FA 16:2

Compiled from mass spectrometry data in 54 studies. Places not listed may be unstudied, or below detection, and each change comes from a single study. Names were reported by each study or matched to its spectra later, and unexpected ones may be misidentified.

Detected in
blood plasma (Homo sapiens): 14 studies
blood serum (Mus musculus): 5 studies
blood plasma (Mus musculus): 4 studies
blood serum (Homo sapiens): 3 studies
cerebral cortex (Mus musculus): 3 studies
skeletal muscle (Bos taurus): 2 studies
feces (Homo sapiens): 2 studies
liver (Mus musculus): 2 studies
basal ganglia (Mus musculus): 2 studies
cerebellum (Mus musculus): 2 studies
hippocampus (Mus musculus): 2 studies
hypothalamus (Mus musculus): 2 studies
medulla (Mus musculus): 2 studies
midbrain (Mus musculus): 2 studies
olfactory bulb (Mus musculus): 2 studies
thalamus (Mus musculus): 2 studies
colon contents (Mus musculus): 2 studies
cecal contents (Mus musculus): 2 studies
right ventricle (Rattus norvegicus): 2 studies
blood plasma (Rattus norvegicus): 2 studies
edible part (Allium sativum): 1 study
MDCK cells (Canis lupus familiaris): 1 study
edible part (Daucus carota): 1 study
edible part (Glycine max): 1 study
blood serum (Homo sapiens with Plasmodium falciparum): 1 study
left ventricle (Homo sapiens): 1 study
blood (Homo sapiens): 1 study
edible part (Lactuca sativa): 1 study
liver (Macaca fascicularis): 1 study
blood serum (Macaca fascicularis): 1 study
hepatic portal vein serum (Macaca fascicularis): 1 study
adrenal gland (Mus musculus): 1 study
brown adipose tissue (Mus musculus): 1 study
kidney (Mus musculus): 1 study
small intestine (Mus musculus): 1 study
white adipose tissue (Mus musculus): 1 study
epididymal adipose tissue (Mus musculus): 1 study
skeletal muscle (Mus musculus): 1 study
feces (Mus musculus): 1 study
pons (Mus musculus): 1 study
blood plasma (Mus musculus with Plasmodium chabaudi): 1 study
cecum (Mus musculus with Escherichia coli): 1 study
cecum (Mus musculus): 1 study
ear skin (Mus musculus): 1 study
heart (Mus musculus): 1 study
colon mucosa (Mus musculus): 1 study
melanoma tumor (Mus musculus): 1 study
stomach contents (Mus musculus): 1 study
proximal small intestine contents (Mus musculus): 1 study
mid small intestine contents (Mus musculus): 1 study
distal small intestine contents (Mus musculus): 1 study
extensor digitorum longus muscle (Mus musculus): 1 study
soleus muscle (Mus musculus): 1 study
gastrocnemius muscle (Mus musculus): 1 study
CD8+ T cells (Mus musculus): 1 study
edible part (Olea europaea): 1 study
blood serum (Rattus norvegicus): 1 study
edible part (Zea mays): 1 study
feces (microbial community with Homo sapiens): 1 study

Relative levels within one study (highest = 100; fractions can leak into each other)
Mus musculus: cerebellum 100, olfactory bulb 83, hypothalamus 77, midbrain 54, down to pons 31

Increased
immediately after race walking vs before exercise [serum of male student race walkers]: 1.8-fold (n=19)
STZ plus high-fat diet (STAM) vs control at 7 weeks of age [serum of male C57BL/6 STAM-model mice at 7 weeks of age]: 2.9-fold (n=5)
G6pd knockout vs G6pd control [activated splenic naive CD8+ T cells from male C57BL/6J mice, cultured with anti-CD3, anti-CD28 and IL-2 for 24 h]: 7.4-fold (n=3)
Spade vs wild type at 10 weeks [ear skin of mice at 10 weeks of age]: 2.1-fold (n=3)
high-fat high-sugar diet vs chow diet control [liver of aged male cynomolgus macaques]: 5.3-fold (n=3)
spontaneous type 2 diabetes vs healthy control, both on chow diet [liver of aged male cynomolgus macaques]: 3.6-fold (n=3)
acute 1% CCl4 vs olive oil control [liver of adult male mice]: 1.7-fold (n=6)
acute 5% CCl4 vs olive oil control [liver of adult male mice]: 2.3-fold (n=6)
pasture-finished vs grain-finished [cooked pectoralis profundus muscle of Black Angus cattle]: 2.9-fold (n=18)

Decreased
low-dose glucagon infusion 4 h vs before infusion [blood plasma of healthy adults with overweight or obesity]: 3.2-fold (n=11)
high-dose glucagon infusion 4 h vs before infusion [blood plasma of healthy adults with overweight or obesity]: 4.4-fold (n=10)
after meal vs before meal, control low-fat diet [blood plasma of rats fed a low-fat control diet]: 2.4-fold (n=10)
high-fat diet vs normal diet [serum of 6-week-old female CB-17 SCID mice]: 1.9-fold (n=5)
amoxicillin vs vehicle [luminal contents of the cecum of C57BL/6 mice]: 1.9-fold (n=6)
amoxicillin vs vehicle [luminal contents of the colon of C57BL/6 mice]: 1.9-fold (n=5)

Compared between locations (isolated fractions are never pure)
olfactory bulb vs cerebral cortex [brain regions of 92-week-old wild-type C57BL/6N mice]: 1.8-fold higher (n=15)